pkc-2 – Protein kinase C-like 2, Caenorhabditis elegans

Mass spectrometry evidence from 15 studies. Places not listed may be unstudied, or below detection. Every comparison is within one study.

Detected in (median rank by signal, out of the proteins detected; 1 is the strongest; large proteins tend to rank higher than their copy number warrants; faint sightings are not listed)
- whole animal	no. 1700 of 5500 (2 studies, 1600 to 1700)
- young adult	no. 2300 of 5400 (1 study)
- whole body	no. 2500 of 5200 (5 studies, 2100 to 3700)
- whole organism	no. 2200 of 3800 (5 studies, 1400 to 2800)
- gravid adult	no. 2100 of 3400 (1 study)
- L4 larva	no. 4000 of 6000 (1 study)

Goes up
- 1-day-old adult Caenorhabditis elegans sek-1 mutant worms | cisplatin (300 ug/ml, 6 h) vs untreated, in sek-1 mutants | 1.3-fold (n=4)

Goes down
- whole adult Caenorhabditis elegans worms fed E. coli HT115 | ncl-1 RNAi vs control RNAi at adult day 2 | 1.5-fold (n=5)
- whole 4-day-old adult Caenorhabditis elegans EG1285 unc-47p::GFP GABAergic reporter worms | 200 µg/mL silica nanoparticles vs water mock control | 2.1-fold (n=6)

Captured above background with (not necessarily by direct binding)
- TurboID proximity-labelling pull-downs from adult Caenorhabditis elegans | TurboID::NPP-14 pull-down vs TurboID::PIE-1 3'UTR control | 3.9-fold (n=3)